## Polar metabolites in cerebrospinal fluid of untreated female C57BL/6 mice

Cerebrospinal fluid was drawn from the cisterna magna of untreated female C57BL/6 mice. These animals were controls in a study of how methotrexate, a chemotherapy drug, affects the redox state of the fluid. Small polar metabolites were measured by targeted hydrophilic-interaction LC-MS. Ellman's reagent was added during extraction to cap free thiols such as glutathione.

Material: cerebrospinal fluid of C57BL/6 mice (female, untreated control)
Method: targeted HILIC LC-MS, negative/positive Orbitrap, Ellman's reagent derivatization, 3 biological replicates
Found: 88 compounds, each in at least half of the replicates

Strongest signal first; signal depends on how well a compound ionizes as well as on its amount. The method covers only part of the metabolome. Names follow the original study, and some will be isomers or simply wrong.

Ascorbic acid
2-Hydroxyglutaric acid
Glutamine
Lactic acid
Creatine
Hypoxanthine
Adenosine
Arginine
Glyceric acid
Histidine
Citric acid
Pantothenic acid
Carnitine
2-Oxoglutaric acid
Lysine
Methionine
Phenylalanine | seen in 2 of 3
Inosine
Nicotinamide
Betaine
CAR 2:0
Taurine
Succinic acid
Threonine
Cytidine
Glycerophosphocholine
Alanine
Creatinine
Guanine
Tyrosine
Leucine
Citrulline
Tryptophan
Carnosine
Adenine
Acetoacetic acid
Phosphocholine
Serine
Xanthine
Isoleucine
Guanosine
cis-Aconitic acid
Proline
N-Acetylglutamine
Uridine
Malic acid
Uric acid
Saccharopine
Urocanic acid
Glucose
Phosphocreatine
Pseudouridine
Argininosuccinic acid
Asparagine
Hydroxyproline or 5-Aminolevulinic acid | seen in 2 of 3
Glutamic acid
Methionine sulfoxide
Anserine
Cytosine
S-Adenosylmethionine
CAR 4:0
N2-Acetyllysine
CAR 3:0
N-Acetylserine
dTTP
Ornithine
Glycerol 3-phosphate
3-Phosphoglyceric acid
Asymmetric dimethylarginine
Phosphoethanolamine
cAMP
CAR 5:0
IMP | seen in 2 of 3
Deoxycytidine
Guanidoacetic acid
Pipecolic acid | seen in 2 of 3
Orotic acid
Glutathione
Glycine
Glucose 6-phosphate
Homocitrulline
AMP
DHAP | seen in 2 of 3
Glutathione disulfide
Hexose phosphate
Cystine
Thiamine | seen in 2 of 3
Trimethyllysine | seen in 2 of 3

Ascorbic acid gives by far the strongest signal, which fits the choroid plexus actively concentrating vitamin C into cerebrospinal fluid. Lactate, glutamine, creatine, the purine base hypoxanthine and the nucleoside adenosine follow, as expected for this fluid.